## Macaca fascicularis EGM_11431 – NmrA-like family domain-containing protein 1

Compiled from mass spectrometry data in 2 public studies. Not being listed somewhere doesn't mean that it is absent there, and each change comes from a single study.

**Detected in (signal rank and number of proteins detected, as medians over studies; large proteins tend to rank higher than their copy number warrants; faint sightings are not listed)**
- liver [rank 890 of 4300 (1 study)]
- spinal cord [rank 1400 of 5200 (1 study)]
- cerebral cortex [rank 1700 of 5300 (1 study)]